Title: Aspartate--tRNA ligase, cytoplasmic (dars1) in Danio rerio [A0AUR8]

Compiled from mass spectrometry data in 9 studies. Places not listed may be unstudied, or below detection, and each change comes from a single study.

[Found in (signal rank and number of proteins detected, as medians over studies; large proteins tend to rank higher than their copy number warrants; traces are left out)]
  gut | #73 of 480 (1 study)
  PAC2 cells | #310 of 6400 (1 study)
  gastrointestinal tract | #190 of 1700 (1 study)
  liver | #470 of 5200 (1 study)
  embryo | #320 of 1500 (1 study)
  larva | #680 of 6000 (1 study)
  sperm | #700 of 4700 (1 study)
  eye | #1300 of 2700 (1 study)

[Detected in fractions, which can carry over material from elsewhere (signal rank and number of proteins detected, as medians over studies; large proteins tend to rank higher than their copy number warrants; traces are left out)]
  lens, cortex | #330 of 1600 (1 study)
  lens, nucleus | #450 of 1500 (1 study)